**Equus caballus DBN1, Drebrin 1 [A0A9L0SBP6]**

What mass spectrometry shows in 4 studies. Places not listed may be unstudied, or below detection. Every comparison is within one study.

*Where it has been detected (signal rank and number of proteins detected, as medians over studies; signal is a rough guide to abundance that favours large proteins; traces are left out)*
• myofibroblasts [#190 of 3200 (1 study)]
• common digital extensor tendon [#830 of 3800 (1 study)]
• superficial digital flexor tendon [#960 of 4600 (1 study)]
• deep digital flexor tendon [#940 of 3900 (1 study)]
• dental pulp [#510 of 880 (1 study)]
• right atrium [#2200 of 4800 (1 study)]
• left atrium [#2200 of 4500 (1 study)]
• right ventricle [#2600 of 4600 (1 study)]